# Outer dynein arm-docking complex subunit 1 (ODAD1) in Homo sapiens

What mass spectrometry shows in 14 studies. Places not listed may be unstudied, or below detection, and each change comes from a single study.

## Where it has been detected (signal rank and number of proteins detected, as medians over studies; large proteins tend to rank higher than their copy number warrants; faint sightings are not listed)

* nasal epithelium ALI culture | rank 850 of 4300 (1 study)
* nasal epithelium ALI culture (Homo sapiens with Severe acute respiratory syndrome coronavirus 2) | rank 910 of 4300 (1 study)
* honeycomb cyst airway | rank 830 of 3500 (1 study)
* small airway | rank 730 of 2600 (1 study)
* pancreatic cancer cells | rank 1400 of 6300 (1 study)
* sperm | rank 1200 of 4500 (6 studies, 1100 to 2100)
* lung airway cells | rank 900 of 1500 (1 study)
* bronchoalveolar lavage fluid | rank 1600 of 4600 (1 study)
* bronchial epithelial cells | rank 2600 of 3700 (1 study)

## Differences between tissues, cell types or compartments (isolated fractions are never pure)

* laser-microdissected epithelial cells from human fallopian tube lesions and high-grade serous carcinoma | FOXJ1-positive vs FOXJ1-negative epithelium | 2.7x higher (n=25)

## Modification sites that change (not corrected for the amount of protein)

* S608 phosphorylation (Q96M63): human 59M ovarian cancer cells | CT45 siRNA vs control siRNA, carboplatin | 3.1x higher (n=4)